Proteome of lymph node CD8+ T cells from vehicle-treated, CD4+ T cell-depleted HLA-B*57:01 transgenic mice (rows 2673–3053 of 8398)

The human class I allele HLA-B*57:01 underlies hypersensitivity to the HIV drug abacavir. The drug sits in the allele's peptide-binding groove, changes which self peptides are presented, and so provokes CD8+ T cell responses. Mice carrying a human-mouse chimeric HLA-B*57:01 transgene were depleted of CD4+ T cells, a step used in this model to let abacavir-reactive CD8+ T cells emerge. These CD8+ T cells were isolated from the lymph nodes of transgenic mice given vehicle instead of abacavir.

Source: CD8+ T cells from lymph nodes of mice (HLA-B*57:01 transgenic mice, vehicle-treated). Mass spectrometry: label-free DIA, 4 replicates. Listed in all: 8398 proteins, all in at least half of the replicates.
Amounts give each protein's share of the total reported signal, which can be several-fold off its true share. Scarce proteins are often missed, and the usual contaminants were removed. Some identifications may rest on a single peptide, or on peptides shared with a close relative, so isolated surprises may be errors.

Gene	Accession	Name	Abundance (ppm)
Usf1	Q61069	Upstream stimulatory factor 1	23
Ube2b	P63147	Ubiquitin-conjugating enzyme E2 B	23
Eci2	Q9WUR2	Enoyl-CoA delta isomerase 2	23
Atp6v1g1	Q9CR51	V-type proton ATPase subunit G 1	23
Elk4	P41158	ETS domain-containing protein Elk-4	23
Tgfb1	P04202	Transforming growth factor beta-1 proprotein	23
Nudt2	P56380	Bis(5'-nucleosyl)-tetraphosphatase [asymmetrical]	23
Idua	P48441	Alpha-L-iduronidase	23
Armt1	A6H630	Damage-control phosphatase ARMT1	23
Papss1	Q60967	Bifunctional 3'-phosphoadenosine 5'-phosphosulfate synthase 1	23
Cyria	Q8BHZ0	CYFIP-related Rac1 interactor A	23
Plcb2	A3KGF7	1-phosphatidylinositol 4,5-bisphosphate phosphodiesterase beta-2	23
Klc1	O88447	Kinesin light chain 1	23
Casp1	P29452	Caspase-1	23
Reps1	O54916	RalBP1-associated Eps domain-containing protein 1	23
Grhpr	Q91Z53	Glyoxylate reductase/hydroxypyruvate reductase	23
Mrps31	Q61733	Small ribosomal subunit protein mS31	23
Rabepk	Q8VCH5	Rab9 effector protein with kelch motifs	23
Prkar2a	P12367	cAMP-dependent protein kinase type II-alpha regulatory subunit	23
Acox3	Q9EPL9	Peroxisomal acyl-coenzyme A oxidase 3	23
Timm29	Q8BGX2	Mitochondrial import inner membrane translocase subunit Tim29	23
Eny2	Q9JIX0	Transcription and mRNA export factor ENY2	23
Atp5mc2/Atp5mc3/Atp5mc1	P56383	ATP synthase F(0) complex subunit C2, mitochondrial	23
Inpp5b	Q8K337	Type II inositol 1,4,5-trisphosphate 5-phosphatase	23
Supv3l1	Q80YD1	ATP-dependent RNA helicase SUPV3L1, mitochondrial	23
Svil	Q8K4L3	Supervillin	23
Mrpl41	Q9CQN7	Large ribosomal subunit protein mL41	23
Pus1	Q9WU56	Pseudouridylate synthase 1 homolog	23
Cnot3	Q8K0V4	CCR4-NOT transcription complex subunit 3	23
Mki67	E9PVX6	Proliferation marker protein Ki-67	23
Ripk1	Q60855	Receptor-interacting serine/threonine-protein kinase 1	23
Smad4	P97471	Mothers against decapentaplegic homolog 4	23
Mnat1	P51949	CDK-activating kinase assembly factor MAT1	23
Ehd4	Q9EQP2	EH domain-containing protein 4	23
Znf622	Q91VY9	Cytoplasmic 60S subunit biogenesis factor ZNF622	23
Znf740	Q6NZQ6	Zinc finger protein 740	23
Mrpl27	Q99N92	Large ribosomal subunit protein bL27m	23
Selenoo	Q9DBC0	Protein adenylyltransferase SelO, mitochondrial	23
Eps15l1	Q60902	Epidermal growth factor receptor substrate 15-like 1	22
Fmo5	P97872	Flavin-containing monooxygenase 5	22
Arrdc1	Q99KN1	Arrestin domain-containing protein 1	22
Bcl10	Q9Z0H7	B-cell lymphoma/leukemia 10	22
Sntb1	Q99L88	Beta-1-syntrophin	22
Vps16	Q920Q4	Vacuolar protein sorting-associated protein 16 homolog	22
Znf654	Q9DAU9	Zinc finger protein 654	22
Vipas39	Q8BGQ1	Spermatogenesis-defective protein 39 homolog	22
Rab1a	P62821	Ras-related protein Rab-1A	22
Eipr1	Q8K0G5	EARP and GARP complex-interacting protein 1	22
Hdac4	Q6NZM9	Histone deacetylase 4	22
Vamp2	P63044	Vesicle-associated membrane protein 2	22
Acap2	Q6ZQK5	Arf-GAP with coiled-coil, ANK repeat and PH domain-containing protein 2	22
Clpx	Q9JHS4	ATP-dependent clpX-like chaperone, mitochondrial	22
Dnttip1	Q99LB0	Deoxynucleotidyltransferase terminal-interacting protein 1	22
Rfc5	Q9D0F6	Replication factor C subunit 5	22
Sema4d	O09126	Semaphorin-4D	22
Usf2	Q64705	Upstream stimulatory factor 2	22
Nif3l1	Q9EQ80	NIF3-like protein 1	22
Mtch1	Q791T5	Mitochondrial carrier homolog 1	22
Lig1	P37913	DNA ligase 1	22
Man2c1	Q91W89	Alpha-mannosidase 2C1	22
Taf2	Q8C176	Transcription initiation factor TFIID subunit 2	22
Gimap3	Q99MI6	GTPase IMAP family member 3	22
Mrpl43	Q99N89	Large ribosomal subunit protein mL43	22
Rbm19	Q8R3C6	Probable RNA-binding protein 19	22
Nup50	Q9JIH2	Nuclear pore complex protein Nup50	22
Nt5c2	Q3V1L4	Cytosolic purine 5'-nucleotidase	22
Ssbp2	Q9CYZ8	Single-stranded DNA-binding protein 2	22
Scaf4	Q7TSH6	SR-related and CTD-associated factor 4	22
Wapl	Q65Z40	Wings apart-like protein homolog	22
Irf2bp2	E9Q1P8	Interferon regulatory factor 2-binding protein 2	22
Emp3	O35912	Epithelial membrane protein 3	22
Nop9	Q8BMC4	Nucleolar protein 9	22
Vps13a	Q5H8C4	Intermembrane lipid transfer protein VPS13A	22
Nqo2	Q9JI75	Ribosyldihydronicotinamide dehydrogenase [quinone]	22
Parp10	Q8CIE4	Protein mono-ADP-ribosyltransferase PARP10	22
Arl6ip1	Q9JKW0	ADP-ribosylation factor-like protein 6-interacting protein 1	22
Dtx3l	Q3UIR3	E3 ubiquitin-protein ligase DTX3L	22
Ep300	B2RWS6	Histone acetyltransferase p300	22
Acbd3	Q8BMP6	Golgi resident protein GCP60	22
Mthfd2	P18155	Bifunctional methylenetetrahydrofolate dehydrogenase/cyclohydrolase, mitochondrial	22
Phf8	Q80TJ7	Histone lysine demethylase PHF8	22
Mkln1	O89050	Muskelin	22
Ndufaf3	Q9JKL4	NADH dehydrogenase [ubiquinone] 1 alpha subcomplex assembly factor 3	22
Xpo5	Q924C1	Exportin-5	22
Mier1	Q5UAK0	Mesoderm induction early response protein 1	22
Sidt1	Q6AXF6	SID1 transmembrane family member 1	22
Surf2	P09926	Surfeit locus protein 2	22
Commd3	Q63829	COMM domain-containing protein 3	22
Rabgef1	Q9JM13	Rab5 GDP/GTP exchange factor	22
Scamp4	Q9JKV5	Secretory carrier-associated membrane protein 4	22
Nudcd1	Q6PIP5	NudC domain-containing protein 1	22
Senp3	Q9EP97	Sentrin-specific protease 3	22
Lamtor3	O88653	Ragulator complex protein LAMTOR3	22
Il18r1	Q61098	Interleukin-18 receptor 1	22
Mocs1	Q5RKZ7	Molybdenum cofactor biosynthesis protein 1	22
Zc3h4	Q6ZPZ3	Zinc finger CCCH domain-containing protein 4	22
Strn4	P58404	Striatin-4	22
Syf2	Q9D198	Pre-mRNA-splicing factor SYF2	22
Stx4	P70452	Syntaxin-4	22
Hgs	Q99LI8	Hepatocyte growth factor-regulated tyrosine kinase substrate	22
Wdr76	A6PWY4	WD repeat-containing protein 76	22
Emc7	Q9EP72	Endoplasmic reticulum membrane protein complex subunit 7	22
Tdp1	Q8BJ37	Tyrosyl-DNA phosphodiesterase 1	22
Lgals3bp	Q07797	Galectin-3-binding protein	22
Fadd	Q61160	FAS-associated death domain protein	22
Cox17	P56394	Cytochrome c oxidase copper chaperone	21
Atm	Q62388	Serine-protein kinase ATM	21
Cmc4	Q61908	Cx9C motif-containing protein 4	21
Lgals8	Q9JL15	Galectin-8	21
Ighm	P01872	Immunoglobulin heavy constant mu	21
Idh1	O88844	Isocitrate dehydrogenase [NADP] cytoplasmic	21
Abcd1	P48410	ATP-binding cassette sub-family D member 1	21
Wdr55	Q9CX97	WD repeat-containing protein 55	21
Memo1	Q91VH6	Protein MEMO1	21
Trmt61a	Q80XC2	tRNA (adenine(58)-N(1))-methyltransferase catalytic subunit TRMT61A	21
Rbms1	Q91W59	RNA-binding motif, single-stranded-interacting protein 1	21
Eri1	Q7TMF2	3'-5' exoribonuclease 1	21
Mycbp2	Q7TPH6	E3 ubiquitin-protein ligase MYCBP2	21
Tp53bp1	P70399	TP53-binding protein 1	21
Sike1	Q9CPR7	Suppressor of IKBKE 1	21
Psmg4	P0C7N9	Proteasome assembly chaperone 4	21
Scamp2	Q9ERN0	Secretory carrier-associated membrane protein 2	21
Tuba1a/Tuba1c	P68369	Tubulin alpha-1A chain	21
Dmap1	Q9JI44	DNA methyltransferase 1-associated protein 1	21
Mrrf	Q9D6S7	Ribosome-recycling factor, mitochondrial	21
Rnaset2a/Rnaset2b	C0HKG5	Ribonuclease T2-A	21
Pacsin1	Q61644	Protein kinase C and casein kinase substrate in neurons protein 1	21
Psmg2	Q9EST4	Proteasome assembly chaperone 2	21
Xpnpep3	B7ZMP1	Xaa-Pro aminopeptidase 3	21
Ppp3r1	Q63810	Calcineurin subunit B type 1	21
Mef2d	Q63943	Myocyte-specific enhancer factor 2D	21
Fkbp15	Q6P9Q6	FK506-binding protein 15	21
Trmt6	Q8CE96	tRNA (adenine(58)-N(1))-methyltransferase non-catalytic subunit TRM6	21
Mcmbp	Q8R3C0	Mini-chromosome maintenance complex-binding protein	21
Man2a1	P27046	Alpha-mannosidase 2	21
Rbm5	Q91YE7	RNA-binding protein 5	21
Polr1g	Q76KJ5	DNA-directed RNA polymerase I subunit RPA34	21
Atrip	Q8BMG1	ATR-interacting protein	21
Tmem19	Q91W52	Transmembrane protein 19	21
Gemin6	Q9CX53	Gem-associated protein 6	21
Qtrt1	Q9JMA2	Queuine tRNA-ribosyltransferase catalytic subunit 1	21
Dap3	Q9ER88	Small ribosomal subunit protein mS29	21
Uqcc3	Q8K2T4	Ubiquinol-cytochrome-c reductase complex assembly factor 3	21
Vps33b	P59016	Vacuolar protein sorting-associated protein 33B	21
Prmt9	Q3U3W5	Protein arginine N-methyltransferase 9	21
Ttn	A2ASS6	Titin	21
Champ1	Q8K327	Chromosome alignment-maintaining phosphoprotein 1	21
Mau2	Q9D2X5	MAU2 chromatid cohesion factor homolog	21
Chd8	Q09XV5	Chromodomain-helicase-DNA-binding protein 8	21
Ccnt1	Q9QWV9	Cyclin-T1	21
Tmem87a	Q8BXN9	Transmembrane protein 87A	21
Cetn2	Q9R1K9	Centrin-2	21
Rbm42	Q91V81	RNA-binding protein 42	21
Ptrhd1	D3Z4S3	Putative peptidyl-tRNA hydrolase PTRHD1	21
Nt5c3a	Q9D020	Cytosolic 5'-nucleotidase 3A	21
Hira	Q61666	Protein HIRA	21
Men1	O88559	Menin	21
Camk1d	Q8BW96	Calcium/calmodulin-dependent protein kinase type 1D	21
Sh2d3c	Q9QZS8	SH2 domain-containing protein 3C	21
Dcun1d1	Q9QZ73	DCN1-like protein 1	21
Ppp2r5e	Q61151	Serine/threonine-protein phosphatase 2A 56 kDa regulatory subunit epsilon isoform	21
Hars2	Q99KK9	Histidine--tRNA ligase, mitochondrial	21
Xdh	Q00519	Xanthine dehydrogenase/oxidase	21
Poldip2	Q91VA6	Polymerase delta-interacting protein 2	21
Faim	Q9WUD8	Fas apoptotic inhibitory molecule 1	21
Nudcd3	Q8R1N4	NudC domain-containing protein 3	21
Riox1	Q9JJF3	Ribosomal oxygenase 1	21
Steep1	Q8VDP2	STING ER exit protein	21
Sap130	Q8BIH0	Histone deacetylase complex subunit SAP130	21
Cc2d1a	Q8K1A6	Coiled-coil and C2 domain-containing protein 1A	21
Mrpl10	Q3TBW2	Large ribosomal subunit protein uL10m	21
Sptlc1	O35704	Serine palmitoyltransferase 1	21
Mcur1	Q9CXD6	Mitochondrial calcium uniporter regulator 1	21
Rin3	P59729	Ras and Rab interactor 3	21
Leng8	Q8CBY3	Leukocyte receptor cluster member 8 homolog	21
Tma16	Q9CR02	Translation machinery-associated protein 16	21
Usp8	Q80U87	Ubiquitin carboxyl-terminal hydrolase 8	21
Lbh	Q9CX60	Protein LBH	21
Engase	Q8BX80	Cytosolic endo-beta-N-acetylglucosaminidase	21
Phykpl	Q8R1K4	5-phosphohydroxy-L-lysine phospho-lyase	21
Dnajc1	Q61712	DnaJ homolog subfamily C member 1	21
Xiap	Q60989	E3 ubiquitin-protein ligase XIAP	21
Cog5	Q8C0L8	Conserved oligomeric Golgi complex subunit 5	21
Lactb2	Q99KR3	Endoribonuclease LACTB2	21
Rragc	Q99K70	Ras-related GTP-binding protein C	21
Brat1	Q8C3R1	Integrator complex assembly factor BRAT1	21
Atxn10	P28658	Ataxin-10	21
Manba	Q8K2I4	Beta-mannosidase	21
Psd4	Q8BLR5	PH and SEC7 domain-containing protein 4	21
Eif3m	Q99JX4	Eukaryotic translation initiation factor 3 subunit M	21
Acad10	Q8K370	Acyl-CoA dehydrogenase family member 10	21
Exog	Q8C163	Nuclease EXOG, mitochondrial	21
Suds3	Q8BR65	Sin3 histone deacetylase corepressor complex component SDS3	21
Synj1	Q8CHC4	Synaptojanin-1	21
Fbxo38	Q8BMI0	F-box only protein 38	21
Wasf2	Q8BH43	Actin-binding protein WASF2	21
Bag6	Q9Z1R2	Large proline-rich protein BAG6	21
Pno1	Q9CPS7	RNA-binding protein PNO1	21
Glul	P15105	Glutamine synthetase	21
Dtd1	Q9DD18	D-aminoacyl-tRNA deacylase 1	21
Mat2a	Q3THS6	S-adenosylmethionine synthase isoform type-2	21
Tubgcp2	Q921G8	Gamma-tubulin complex component 2	21
Niban1	Q3UW53	Protein Niban 1	21
Ppt1	O88531	Palmitoyl-protein thioesterase 1	21
Dynlt1	P51807	Dynein light chain Tctex-type 1	21
Dhrs4	Q99LB2	Dehydrogenase/reductase SDR family member 4	21
Igf2r	Q07113	Cation-independent mannose-6-phosphate receptor	21
Rprd2	Q6NXI6	Regulation of nuclear pre-mRNA domain-containing protein 2	21
Ptp4a1	Q63739	Protein tyrosine phosphatase type IVA 1	21
Txnl4a	P83877	Thioredoxin-like protein 4A	21
Dok1	P97465	Docking protein 1	21
Ppm1h	Q3UYC0	Protein phosphatase 1H	21
Tbcel	Q8C5W3	Tubulin-specific chaperone cofactor E-like protein	21
Ghitm	Q91VC9	Growth hormone-inducible transmembrane protein	21
Carm1	Q9WVG6	Histone-arginine methyltransferase CARM1	20
As3mt	Q91WU5	Arsenite methyltransferase	20
Senp1	P59110	Sentrin-specific protease 1	20
Gtf2h3	Q8VD76	General transcription factor IIH subunit 3	20
Nelfcd	Q922L6	Negative elongation factor D	20
Vcl	Q64727	Vinculin	20
Nelfa	Q8BG30	Negative elongation factor A	20
Setdb1	O88974	Histone-lysine N-methyltransferase SETDB1	20
Poc1b	Q8BHD1	POC1 centriolar protein homolog B	20
Ncor1	Q60974	Nuclear receptor corepressor 1	20
Slc11a2	P49282	Natural resistance-associated macrophage protein 2	20
Stoml2	Q99JB2	Stomatin-like protein 2, mitochondrial	20
Timm23	Q9WTQ8	Mitochondrial import inner membrane translocase subunit Tim23	20
Mob1b/Mob1a	Q8BPB0	MOB kinase activator 1B	20
Ercc2	O08811	General transcription and DNA repair factor IIH helicase subunit XPD	20
Sqor	Q9R112	Sulfide:quinone oxidoreductase, mitochondrial	20
Prkag1	O54950	5'-AMP-activated protein kinase subunit gamma-1	20
Nup43	P59235	Nucleoporin Nup43	20
Smim11	Q99J19	Small integral membrane protein 11	20
Map4k4	P97820	Mitogen-activated protein kinase kinase kinase kinase 4	20
Abt1	Q9QYL7	Activator of basal transcription 1	20
Rnf7	Q9WTZ1	RING-box protein 2	20
Rps19bp1	Q8C6B9	Active regulator of SIRT1	20
Chp1	P61022	Calcineurin B homologous protein 1	20
Irf9	Q61179	Interferon regulatory factor 9	20
Eif2b2	Q99LD9	Translation initiation factor eIF2B subunit beta	20
Mrpl38	Q8K2M0	Large ribosomal subunit protein mL38	20
Ntpcr	Q9CQA9	Cancer-related nucleoside-triphosphatase homolog	20
Hikeshi	Q9DD02	Protein Hikeshi	20
Hspa4l	P48722	Heat shock 70 kDa protein 4L	20
Sp2	Q9D2H6	Transcription factor Sp2	20
Cul1	Q9WTX6	Cullin-1	20
Wtap	Q9ER69	Pre-mRNA-splicing regulator WTAP	20
Eloa	Q8CB77	Elongin-A	20
Cbx8	Q9QXV1	Chromobox protein homolog 8	20
Iws1	Q8C1D8	Protein IWS1 homolog	20
Sytl1	Q99N80	Synaptotagmin-like protein 1	20
Ppp1cc	P63087	Serine/threonine-protein phosphatase PP1-gamma catalytic subunit	20
Srek1	Q8BZX4	Splicing regulatory glutamine/lysine-rich protein 1	20
Pnpt1	Q8K1R3	Polyribonucleotide nucleotidyltransferase 1, mitochondrial	20
Scfd1	Q8BRF7	Sec1 family domain-containing protein 1	20
Itgae	Q60677	Integrin alpha-E	20
Txndc9	Q9CQ79	Thioredoxin domain-containing protein 9	20
Snrnp27	Q8K194	U4/U6.U5 small nuclear ribonucleoprotein 27 kDa protein	20
Acp6	Q8BP40	Lysophosphatidic acid phosphatase type 6	20
Numb	Q9QZS3	Protein numb homolog	20
Crot	Q9DC50	Peroxisomal carnitine O-octanoyltransferase	20
Naa25	Q8BWZ3	N-alpha-acetyltransferase 25, NatB auxiliary subunit	20
Rbm15	Q0VBL3	RNA-binding protein 15	20
Gng10	Q9CXP8	Guanine nucleotide-binding protein G(I)/G(S)/G(O) subunit gamma-10	20
Arb2a	Q3TNH5	Cotranscriptional regulator ARB2A	20
Ssu72	Q9CY97	RNA polymerase II subunit A C-terminal domain phosphatase SSU72	20
Mrps15	Q9DC71	Small ribosomal subunit protein uS15m	20
Htatip2	Q9Z2G9	Protein HTATIP2	20
Med17	Q8VCD5	Mediator of RNA polymerase II transcription subunit 17	20
Clk3	O35492	Dual specificity protein kinase CLK3	20
Bcs1l	Q9CZP5	Mitochondrial chaperone BCS1	20
Aaas	P58742	Aladin	20
Cisd3	B1AR13	CDGSH iron-sulfur domain-containing protein 3, mitochondrial	20
Uck1	P52623	Uridine-cytidine kinase 1	20
Bicra	F8VPZ9	BRD4-interacting chromatin-remodeling complex-associated protein	20
Ccdc90b	Q8C3X2	Coiled-coil domain-containing protein 90B, mitochondrial	20
Rhot2	Q8JZN7	Mitochondrial Rho GTPase 2	20
Mpp1	P70290	55 kDa erythrocyte membrane protein	20
Pop4	Q9CR08	Ribonuclease P protein subunit p29	20
Nme4	Q9WV84	Nucleoside diphosphate kinase, mitochondrial	20
Tm6sf1	P58749	Transmembrane 6 superfamily member 1	20
Mboat7	Q8CHK3	Membrane-bound acylglycerophosphatidylinositol O-acyltransferase MBOAT7	20
Erbin	Q80TH2	Erbin	20
Pum1	Q80U78	Pumilio homolog 1	20
Bola3	Q8CEI1	BolA-like protein 3	20
Yars2	Q8BYL4	Tyrosine--tRNA ligase, mitochondrial	20
Ints14	Q8R3P6	Integrator complex subunit 14	20
Tbc1d9b	Q5SVR0	TBC1 domain family member 9B	20
Tprg1l	Q9DBS2	Tumor protein p63-regulated gene 1-like protein	20
Keap1	Q9Z2X8	Kelch-like ECH-associated protein 1	20
Qtrt2	B8ZXI1	Queuine tRNA-ribosyltransferase accessory subunit 2	20
Dhx30	Q99PU8	ATP-dependent RNA helicase DHX30	19
Heatr3	Q8BQM4	HEAT repeat-containing protein 3	19
Neil1	Q8K4Q6	Endonuclease 8-like 1	19
Ccnh	Q61458	Cyclin-H	19
Pus7	Q91VU7	Pseudouridylate synthase 7 homolog	19
Borcs5	Q9D920	BLOC-1-related complex subunit 5	19
Ckb	Q04447	Creatine kinase B-type	19
Dap	Q91XC8	Death-associated protein 1	19
Rsrc2	A2RTL5	Arginine/serine-rich coiled-coil protein 2	19
Rcn1	Q05186	Reticulocalbin-1	19
Casp6	O08738	Caspase-6	19
Vamp5	Q9Z2P8	Vesicle-associated membrane protein 5	19
Dnajb2	Q9QYI5	DnaJ homolog subfamily B member 2	19
Gsk3a	Q2NL51	Glycogen synthase kinase-3 alpha	19
Ubr5	Q80TP3	E3 ubiquitin-protein ligase UBR5	19
Actr8	Q8R2S9	Actin-related protein 8	19
Smim20	D3Z7Q2	Small integral membrane protein 20	19
Wdr26	Q8C6G8	WD repeat-containing protein 26	19
Akap12	Q9WTQ5	A-kinase anchor protein 12	19
Metap2	O08663	Methionine aminopeptidase 2	19
Tbc1d8b	A3KGB4	TBC1 domain family member 8B	19
Rtf2	Q99K95	Replication termination factor 2	19
Ndufaf4	Q9D1H6	NADH dehydrogenase [ubiquinone] 1 alpha subcomplex assembly factor 4	19
Pogz	Q8BZH4	Pogo transposable element with ZNF domain	19
Myh10	Q61879	Myosin-10	19
Ctps1	P70698	CTP synthase 1	19
Gid8	Q9D7M1	Glucose-induced degradation protein 8 homolog	19
Pxk	Q8BX57	PX domain-containing protein kinase-like protein	19
Smim8	Q9CQQ0	Small integral membrane protein 8	19
Eif1ad	Q3THJ3	Probable RNA-binding protein EIF1AD	19
Abhd14b	Q8VCR7	Putative protein-lysine deacylase ABHD14B	19
Sec24a	Q3U2P1	Protein transport protein Sec24A	19
Dnajc17	Q91WT4	DnaJ homolog subfamily C member 17	19
Gfer	P56213	FAD-linked sulfhydryl oxidase ALR	19
Acadsb	Q9DBL1	Short/branched chain specific acyl-CoA dehydrogenase, mitochondrial	19
Ptpra	P18052	Receptor-type tyrosine-protein phosphatase alpha	19
Hexa	P29416	Beta-hexosaminidase subunit alpha	19
Cdc23	Q8BGZ4	Cell division cycle protein 23 homolog	19
Otud4	B2RRE7	OTU domain-containing protein 4	19
Dhx33	Q80VY9	ATP-dependent RNA helicase DHX33	19
Sidt2	Q8CIF6	SID1 transmembrane family member 2	19
Med15	Q924H2	Mediator of RNA polymerase II transcription subunit 15	19
Tmem256	Q5F285	Transmembrane protein 256	19
Hspbp1	Q99P31	Hsp70-binding protein 1	19
Plbd2	Q3TCN2	Putative phospholipase B-like 2	19
Isg20	Q9JL16	Interferon-stimulated gene 20 kDa protein	19
Morf4l2	Q9R0Q4	Mortality factor 4-like protein 2	19
Gpkow	Q56A08	G-patch domain and KOW motifs-containing protein	19
Dlgap4	B1AZP2	Disks large-associated protein 4	19
Ap3s2	Q8BSZ2	AP-3 complex subunit sigma-2	19
Ogg1	O08760	N-glycosylase/DNA lyase	19
Foxo1	Q9R1E0	Forkhead box protein O1	19
Snip1	Q8BIZ6	Smad nuclear-interacting protein 1	19
Ints10	Q8K2A7	Integrator complex subunit 10	19
Trim14	Q8BVW3	Tripartite motif-containing protein 14	19
Ahsa2	Q8N9S3	Activator of 90 kDa heat shock protein ATPase homolog 2	19
Polr1a	O35134	DNA-directed RNA polymerase I subunit RPA1	19
E2f4	Q8R0K9	Transcription factor E2F4	19
Zfyve26	Q5DU37	Zinc finger FYVE domain-containing protein 26	19
Rbck1	Q9WUB0	RanBP-type and C3HC4-type zinc finger-containing protein 1	19
Akr1b7	P21300	Aldo-keto reductase family 1 member B7	19
Fech	P22315	Ferrochelatase, mitochondrial	19
Nfya	P23708	Nuclear transcription factor Y subunit alpha	19
Map4k1	P70218	Mitogen-activated protein kinase kinase kinase kinase 1	19
Tnfaip8	Q921Z5	Tumor necrosis factor alpha-induced protein 8	19
Mrpl44	Q9CY73	Large ribosomal subunit protein mL44	19
Taco1	Q8K0Z7	Translational activator of cytochrome c oxidase 1	19
Rwdd4	Q9CPR1	RWD domain-containing protein 4	19
Tbl1xr1	Q8BHJ5	F-box-like/WD repeat-containing protein TBL1XR1	19
Chlsn	Q9CXL3	Cholesin	19
Pus7l	Q8CE46	Pseudouridylate synthase PUS7L	19
Pex11b	Q9Z210	Peroxisomal membrane protein 11B	19
Prmt3	Q922H1	Protein arginine N-methyltransferase 3	19
Ergic3	Q9CQE7	Endoplasmic reticulum-Golgi intermediate compartment protein 3	19
Ankfy1	Q810B6	Rabankyrin-5	19
Dynlrb1	P62627	Dynein light chain roadblock-type 1	19
Vps35l	Q8BWQ6	VPS35 endosomal protein-sorting factor-like	19
Polr1b	P70700	DNA-directed RNA polymerase I subunit RPA2	19
Scrn2	Q8VCA8	Secernin-2	19
Sdhaf4	Q8BTE0	Succinate dehydrogenase assembly factor 4, mitochondrial	19
Tox4	Q8BU11	TOX high mobility group box family member 4	19
Map2k4	P47809	Dual specificity mitogen-activated protein kinase kinase 4	19
Slc25a25	A2ASZ8	Mitochondrial adenyl nucleotide antiporter SLC25A25	19
Cep128	Q8BI22	Centrosomal protein of 128 kDa	19
Sacs	Q9JLC8	Sacsin	19
Slc27a4	Q91VE0	Long-chain fatty acid transport protein 4	19
Hypk	Q9CR41	Huntingtin-interacting protein K	19
Ppcs	Q8VDG5	Phosphopantothenate--cysteine ligase	19
Rpap3	Q9D706	RNA polymerase II-associated protein 3	19
Naa30	Q8CES0	N-alpha-acetyltransferase 30	19